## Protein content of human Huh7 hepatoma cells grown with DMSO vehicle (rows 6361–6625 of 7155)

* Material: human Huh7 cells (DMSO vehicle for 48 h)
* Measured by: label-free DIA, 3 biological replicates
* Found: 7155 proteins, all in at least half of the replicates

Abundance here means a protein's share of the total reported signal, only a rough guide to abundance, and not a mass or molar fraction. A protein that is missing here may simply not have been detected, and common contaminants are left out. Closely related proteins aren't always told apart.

gene	description	abundance (ppm)	found in
USP33	Ubiquitin carboxyl-terminal hydrolase 33	8.8	3/3
CD82	CD82 antigen	8.8	3/3
ANTXR1	Anthrax toxin receptor 1	8.8	3/3
MICALL1	MICAL-like protein 1	8.8	3/3
KBTBD6	Kelch repeat and BTB domain-containing protein 6	8.8	3/3
RICTOR	Rapamycin-insensitive companion of mTOR	8.8	3/3
GPS2	G protein pathway suppressor 2	8.7	3/3
KCTD1	BTB/POZ domain-containing protein KCTD1	8.7	3/3
FGFR1OP2	FGFR1 oncogene partner 2	8.7	3/3
MISP3	Uncharacterized protein MISP3	8.7	3/3
ANGEL1	Protein angel homolog 1	8.7	3/3
ALS2	Alsin	8.7	3/3
SMYD4	Protein-lysine N-methyltransferase SMYD4	8.7	3/3
MTHFD2L	Bifunctional methylenetetrahydrofolate dehydrogenase/cyclohydrolase 2, mitochondrial	8.7	2/3
CINP	Cyclin-dependent kinase 2-interacting protein	8.7	3/3
ABHD17B	Alpha/beta hydrolase domain-containing protein 17B	8.7	3/3
DHDDS	Dehydrodolichyl diphosphate synthase complex subunit DHDDS	8.7	3/3
EEPD1	Endonuclease/exonuclease/phosphatase family domain-containing protein 1	8.7	3/3
SLC25A51	Mitochondrial nicotinamide adenine dinucleotide transporter SLC25A51	8.7	3/3
DOP1B	Protein DOP1B	8.7	3/3
ZNRF1	E3 ubiquitin-protein ligase ZNRF1	8.7	3/3
PLSCR1	Phospholipid scramblase 1	8.7	3/3
CENPQ	Centromere protein Q	8.7	3/3
FBXL8	F-box/LRR-repeat protein 8	8.7	3/3
HOXB8	Homeobox protein Hox-B8	8.7	3/3
TSPAN9	Tetraspanin-9	8.7	3/3
ARNT	Aryl hydrocarbon receptor nuclear translocator	8.7	3/3
DSN1	Kinetochore-associated protein DSN1 homolog	8.7	3/3
RNF113A	E3 ubiquitin-protein ligase RNF113A	8.7	3/3
KLHL12	Kelch-like protein 12	8.7	3/3
TRAFD1	TRAF-type zinc finger domain-containing protein 1	8.6	3/3
POLL	DNA polymerase lambda	8.6	3/3
MEST	Mesoderm-specific transcript homolog protein	8.6	2/3
SLC26A2	Sulfate transporter	8.6	3/3
CDC25C	M-phase inducer phosphatase 3	8.6	3/3
TUT1	Speckle targeted PIP5K1A-regulated poly(A) polymerase	8.6	3/3
SMG7	Nonsense-mediated mRNA decay factor SMG7	8.6	3/3
MTERF4	Transcription termination factor 4, mitochondrial	8.6	3/3
ZFTRAF1	Zinc finger TRAF-type-containing protein 1	8.6	3/3
EME1	Structure-specific endonuclease subunit EME1	8.6	3/3
GAS2L1	GAS2-like protein 1	8.6	3/3
ZBTB20	Zinc finger and BTB domain-containing protein 20	8.6	3/3
ZNF518B	Zinc finger protein 518B	8.6	3/3
TP53BP2	Apoptosis-stimulating of p53 protein 2	8.6	3/3
DUSP4	Dual specificity protein phosphatase 4	8.6	3/3
THAP4	Peroxynitrite isomerase THAP4	8.6	3/3
STN1	CST complex subunit STN1	8.6	3/3
BRD9	Bromodomain-containing protein 9	8.6	3/3
ITGA2B	Integrin alpha-IIb	8.6	3/3
CD99L2	CD99 antigen-like protein 2	8.6	3/3
SAMD9	Sterile alpha motif domain-containing protein 9	8.6	3/3
KLC4	Kinesin light chain 4	8.5	3/3
AJUBA	LIM domain-containing protein ajuba	8.5	3/3
TADA2B	Transcriptional adapter 2-beta	8.5	3/3
XPR1	Solute carrier family 53 member 1	8.5	3/3
CERK	Ceramide kinase	8.5	3/3
ZFYVE27	Protrudin	8.5	3/3
TYK2	Non-receptor tyrosine-protein kinase TYK2	8.5	3/3
DGKZ	Diacylglycerol kinase zeta	8.5	3/3
STK32C	Serine/threonine-protein kinase 32C	8.5	3/3
GPR89A	Golgi pH regulator A	8.5	3/3
MAPKAPK2	MAP kinase-activated protein kinase 2	8.5	3/3
CEP192	Centrosomal protein of 192 kDa	8.5	3/3
CIC	Protein capicua homolog	8.5	3/3
KIF18A	Kinesin-like protein KIF18A	8.5	3/3
MAP4K5	Mitogen-activated protein kinase kinase kinase kinase 5	8.4	3/3
CRADD	Death domain-containing protein CRADD	8.4	3/3
WDR25	WD repeat-containing protein 25	8.4	3/3
ZMYND11	Zinc finger MYND domain-containing protein 11	8.4	3/3
HOMEZ	Homeobox and leucine zipper protein Homez	8.4	3/3
KATNIP	Katanin-interacting protein	8.4	2/3
ADARB1	Double-stranded RNA-specific editase 1	8.4	3/3
BRPF3	Bromodomain and PHD finger-containing protein 3	8.4	3/3
MED13	Mediator of RNA polymerase II transcription subunit 13	8.3	3/3
NTHL1	Endonuclease III-like protein 1	8.3	3/3
FOXJ2	Forkhead box protein J2	8.3	3/3
CA8	Carbonic anhydrase-related protein	8.3	3/3
SNAP47	Synaptosomal-associated protein 47	8.3	3/3
RALGAPB	Ral GTPase-activating protein subunit beta	8.3	3/3
ST6GALNAC4	Alpha-N-acetyl-neuraminyl-2,3-beta-galactosyl-1,3-N-acetyl-galactosaminide alpha-2,6-sialyltransferase	8.3	3/3
GDE1	Glycerophosphodiester phosphodiesterase 1	8.3	3/3
ZCCHC7	Zinc finger CCHC domain-containing protein 7	8.3	3/3
RAP1GAP2	Rap1 GTPase-activating protein 2	8.3	2/3
AMPD3	AMP deaminase 3	8.3	3/3
B4GALNT1	Beta-1,4 N-acetylgalactosaminyltransferase 1	8.3	3/3
INO80	Chromatin-remodeling ATPase INO80	8.3	3/3
APOBEC3G	DNA dC->dU-editing enzyme APOBEC-3G	8.3	3/3
CDCA3	Cell division cycle-associated protein 3	8.3	3/3
ZDHHC7	Palmitoyltransferase ZDHHC7	8.3	3/3
RAD51AP1	RAD51-associated protein 1	8.3	3/3
SCAP	Sterol regulatory element-binding protein cleavage-activating protein	8.2	3/3
SLC25A25	Mitochondrial adenyl nucleotide antiporter SLC25A25	8.2	3/3
ZNF512B	Zinc finger protein 512B	8.2	3/3
CYP2U1	Cytochrome P450 2U1	8.2	3/3
NPTXR	Neuronal pentraxin receptor	8.2	3/3
IRF3	Interferon regulatory factor 3	8.2	3/3
CSPP1	Centrosome and spindle pole-associated protein 1	8.2	3/3
NFIL3	Nuclear factor interleukin-3-regulated protein	8.2	3/3
PIK3CA	Phosphatidylinositol 4,5-bisphosphate 3-kinase catalytic subunit alpha isoform	8.2	3/3
TPST1	Protein-tyrosine sulfotransferase 1	8.2	3/3
JAG2	Protein jagged-2	8.2	3/3
DCBLD1	Discoidin, CUB and LCCL domain-containing protein 1	8.2	3/3
NDUFAF6	NADH dehydrogenase (ubiquinone) complex I, assembly factor 6	8.1	3/3
MFSD1	Lysosomal dipeptide transporter MFSD1	8.1	3/3
LPAR1	Lysophosphatidic acid receptor 1	8.1	3/3
FANCB	Fanconi anemia group B protein	8.1	3/3
GALK2	N-acetylgalactosamine kinase	8.1	3/3
DIS3L	DIS3-like exonuclease 1	8.1	3/3
TTC7B	Tetratricopeptide repeat protein 7B	8.1	3/3
CNKSR1	Connector enhancer of kinase suppressor of ras 1	8.1	3/3
TYW5	tRNA wybutosine-synthesizing protein 5	8.1	3/3
AFTPH	Aftiphilin	8.1	3/3
EPS8L1	Epidermal growth factor receptor kinase substrate 8-like protein 1	8.1	3/3
ZNF385B	Zinc finger protein 385B	8	3/3
PHF12	PHD finger protein 12	8	3/3
OSTM1	Osteopetrosis-associated transmembrane protein 1	8	3/3
KLHL8	Kelch-like protein 8	8	3/3
KIF5C	Kinesin heavy chain isoform 5C	8	3/3
PANK2	Pantothenate kinase 2, mitochondrial	8	3/3
CAPN15	Calpain-15	8	3/3
SLC9A7	Sodium/hydrogen exchanger 7	8	3/3
LATS1	Serine/threonine-protein kinase LATS1	8	3/3
HERPUD1	Homocysteine-responsive endoplasmic reticulum-resident ubiquitin-like domain member 1 protein	8	3/3
HTT	Huntingtin	8	3/3
PHAF1	Phagosome assembly factor 1	7.9	3/3
IMMP2L	Mitochondrial inner membrane protease subunit 2	7.9	3/3
DDX60	Probable ATP-dependent RNA helicase DDX60	7.9	2/3
PLPP6	Polyisoprenoid diphosphate/phosphate phosphohydrolase PLPP6	7.9	3/3
MSL2	E3 ubiquitin-protein ligase MSL2	7.9	3/3
RC3H1	Roquin-1	7.9	3/3
FBRS	Probable fibrosin-1	7.9	3/3
SNRNP48	U11/U12 small nuclear ribonucleoprotein 48 kDa protein	7.9	3/3
KLHDC10	Kelch domain-containing protein 10	7.9	3/3
VWDE	von Willebrand factor D and EGF domain-containing protein	7.9	3/3
R3HDM1	R3H domain-containing protein 1	7.9	3/3
HFE	Hereditary hemochromatosis protein	7.9	3/3
FOXP4	Forkhead box protein P4	7.9	3/3
C6orf89	Bombesin receptor-activated protein C6orf89	7.9	3/3
MPZL2	Myelin protein zero-like protein 2	7.9	3/3
AMOTL1	Angiomotin-like protein 1	7.9	3/3
BMP4	Bone morphogenetic protein 4	7.9	3/3
SGSH	N-sulphoglucosamine sulphohydrolase	7.9	3/3
FAAH	Fatty-acid amide hydrolase 1	7.9	3/3
SSX2IP	Afadin- and alpha-actinin-binding protein	7.8	3/3
GET1	Guided entry of tail-anchored proteins factor 1	7.8	3/3
UAP1L1	UDP-N-acetylhexosamine pyrophosphorylase-like protein 1	7.8	3/3
KCTD3	BTB/POZ domain-containing protein KCTD3	7.8	3/3
NISCH	Nischarin	7.8	3/3
TUSC2	Tumor suppressor candidate 2	7.8	3/3
MPLKIP	M-phase-specific PLK1-interacting protein	7.8	3/3
FIG4	Polyphosphoinositide phosphatase	7.8	3/3
SIRT7	NAD-dependent protein deacetylase sirtuin-7	7.8	3/3
COBL	Protein cordon-bleu	7.8	3/3
VWA5B2	von Willebrand factor A domain-containing protein 5B2	7.8	3/3
TBC1D30	TBC1 domain family member 30	7.8	3/3
FAM241A	Uncharacterized protein FAM241A	7.8	3/3
LOXL2	Lysyl oxidase homolog 2	7.8	3/3
RSAD1	Radical S-adenosyl methionine domain-containing protein 1, mitochondrial	7.8	3/3
KIF3A	Kinesin-like protein KIF3A	7.8	3/3
APOL2	Apolipoprotein L2	7.8	3/3
NSUN6	tRNA (cytosine(72)-C(5))-methyltransferase NSUN6	7.7	3/3
ARL6	ADP-ribosylation factor-like protein 6	7.7	3/3
E2F3	Transcription factor E2F3	7.7	3/3
WARS2	Tryptophan--tRNA ligase, mitochondrial	7.7	3/3
TEAD4	Transcriptional enhancer factor TEF-3	7.7	3/3
TMEM183A	Transmembrane protein 183A	7.7	3/3
ARL4C	ADP-ribosylation factor-like protein 4C	7.7	3/3
CWC25	Pre-mRNA-splicing factor CWC25 homolog	7.7	3/3
CFH	Complement factor H	7.7	3/3
STARD7	StAR-related lipid transfer protein 7, mitochondrial	7.7	3/3
USP20	Ubiquitin carboxyl-terminal hydrolase 20	7.6	3/3
CASP4	Caspase-4	7.6	3/3
DPH7	Diphthine methyltransferase	7.6	3/3
PDE4DIP	Myomegalin	7.6	3/3
WDSUB1	WD repeat, SAM and U-box domain-containing protein 1	7.6	3/3
SRCIN1	SRC kinase signaling inhibitor 1	7.6	3/3
IFI35	Interferon-induced 35 kDa protein	7.6	2/3
DDHD2	Triacylglycerol hydrolase DDHD2	7.6	3/3
CFAP418	Cilia- and flagella-associated protein 418	7.6	3/3
MTG1	Mitochondrial ribosome-associated GTPase 1	7.6	2/3
NWD2	NACHT and WD repeat domain-containing protein 2	7.6	2/3
TMEM120B	Transmembrane protein 120B	7.6	3/3
NSUN3	tRNA (cytosine(34)-C(5))-methyltransferase, mitochondrial	7.6	3/3
MGMT	Methylated-DNA--protein-cysteine methyltransferase	7.6	3/3
SH2B1	SH2B adapter protein 1	7.6	3/3
BLTP3A	Bridge-like lipid transfer protein family member 3A	7.6	3/3
STRADA	STE20-related kinase adapter protein alpha	7.5	3/3
ZNF800	Zinc finger protein 800	7.5	3/3
ZHX3	Zinc fingers and homeoboxes protein 3	7.5	3/3
LRFN1	Leucine-rich repeat and fibronectin type III domain-containing protein 1	7.5	3/3
RILPL1	RILP-like protein 1	7.5	3/3
FDX2	Ferredoxin-2, mitochondrial	7.5	3/3
ZNF597	Zinc finger protein 597	7.5	3/3
PHC1	Polyhomeotic-like protein 1	7.5	3/3
MIS18A	Protein Mis18-alpha	7.5	2/3
IDUA	Alpha-L-iduronidase	7.5	3/3
AURKA	Aurora kinase A	7.5	2/3
HMGXB4	HMG domain-containing protein 4	7.5	3/3
NCOA2	Nuclear receptor coactivator 2	7.5	3/3
ETV6	Transcription factor ETV6	7.5	3/3
SERGEF	Secretion-regulating guanine nucleotide exchange factor	7.5	3/3
RNF139	E3 ubiquitin-protein ligase RNF139	7.5	3/3
MPP2	MAGUK p55 subfamily member 2	7.5	3/3
TYW1	S-adenosyl-L-methionine-dependent tRNA 4-demethylwyosine synthase TYW1	7.4	3/3
PRR14L	Protein PRR14L	7.4	3/3
ASB7	Ankyrin repeat and SOCS box protein 7	7.4	3/3
MMACHC	Cyanocobalamin reductase / alkylcobalamin dealkylase	7.4	3/3
RTEL1	Regulator of telomere elongation helicase 1	7.4	3/3
NOS1AP	Carboxyl-terminal PDZ ligand of neuronal nitric oxide synthase protein	7.4	3/3
IRF9	Interferon regulatory factor 9	7.4	3/3
IGFBP6	Insulin-like growth factor-binding protein 6	7.4	3/3
AGGF1	Angiogenic factor with G patch and FHA domains 1	7.4	3/3
DVL3	Segment polarity protein dishevelled homolog DVL-3	7.4	3/3
MTMR9	Myotubularin-related protein 9	7.4	3/3
SLC25A16	Solute carrier family 25 member 16	7.4	3/3
CEP89	Centrosomal protein of 89 kDa	7.4	3/3
REL	Proto-oncogene c-Rel	7.4	3/3
SLC18B1	MFS-type transporter SLC18B1	7.4	3/3
WIPI1	WD repeat domain phosphoinositide-interacting protein 1	7.4	3/3
STEAP1	STEAP1 protein	7.4	3/3
LRP5	Low-density lipoprotein receptor-related protein 5	7.4	3/3
NAA40	N-alpha-acetyltransferase 40	7.3	3/3
SDHAF2	Succinate dehydrogenase assembly factor 2, mitochondrial	7.3	3/3
SMO	Protein smoothened	7.3	2/3
PITPNM1	Membrane-associated phosphatidylinositol transfer protein 1	7.3	3/3
PDE5A	cGMP-specific 3',5'-cyclic phosphodiesterase	7.3	3/3
LCOR	Ligand-dependent corepressor	7.3	3/3
TRAF6	TNF receptor-associated factor 6	7.3	3/3
PAN3	PAN2-PAN3 deadenylation complex subunit PAN3	7.3	3/3
CRACD	Capping protein-inhibiting regulator of actin dynamics	7.3	3/3
PGAP4	GPI-N-acetylgalactosamine transferase PGAP4	7.3	3/3
PCSK9	Proprotein convertase subtilisin/kexin type 9	7.3	3/3
BLOC1S6	Biogenesis of lysosome-related organelles complex 1 subunit 6	7.3	3/3
FCHO2	F-BAR domain only protein 2	7.3	3/3
LTBP3	Latent-transforming growth factor beta-binding protein 3	7.3	3/3
IFNGR1	Interferon gamma receptor 1	7.3	3/3
PACS2	Phosphofurin acidic cluster sorting protein 2	7.3	3/3
TNFAIP8L1	Tumor necrosis factor alpha-induced protein 8-like protein 1	7.3	2/3
MOCOS	Molybdenum cofactor sulfurase	7.2	3/3
PAPOLG	Poly(A) polymerase gamma	7.2	3/3
NBEAL2	Neurobeachin-like protein 2	7.2	3/3
LPIN3	Phosphatidate phosphatase LPIN3	7.2	3/3
ITM2B	Integral membrane protein 2B	7.2	3/3
SNX33	Sorting nexin-33	7.2	3/3
FHIP1B	FHF complex subunit HOOK-interacting protein 1B	7.2	3/3
TCEAL4	Transcription elongation factor A protein-like 4	7.2	3/3
RBM15B	Putative RNA-binding protein 15B	7.2	3/3
NPRL3	GATOR1 complex protein NPRL3	7.2	3/3
CFAP36	Cilia- and flagella-associated protein 36	7.2	3/3
PHACTR2	Phosphatase and actin regulator 2	7.2	3/3
ZC3H8	Zinc finger CCCH domain-containing protein 8	7.2	3/3
AGAP1	Arf-GAP with GTPase, ANK repeat and PH domain-containing protein 1	7.2	3/3
TAOK3	Serine/threonine-protein kinase TAO3	7.2	3/3
SLC25A46	Mitochondrial outer membrane protein SLC25A46	7.2	3/3
TMC4	Voltage-gated chloride channel TMC4	7.2	3/3
PJA2	E3 ubiquitin-protein ligase Praja-2	7.2	3/3
GPR108	Protein GPR108	7.2	3/3
HAUS7	HAUS augmin-like complex subunit 7	7.2	3/3
FIRRM	FIGNL1-interacting regulator of recombination and mitosis	7.1	3/3
USP22	Ubiquitin carboxyl-terminal hydrolase 22	7.1	3/3
ANKH	Mineralization regulator ANKH	7.1	3/3
JADE3	Protein Jade-3	7.1	3/3
PTPRJ	Receptor-type tyrosine-protein phosphatase eta	7.1	3/3
UBE2F	NEDD8-conjugating enzyme UBE2F	7.1	3/3
RABGEF1	Rab5 GDP/GTP exchange factor	7.1	3/3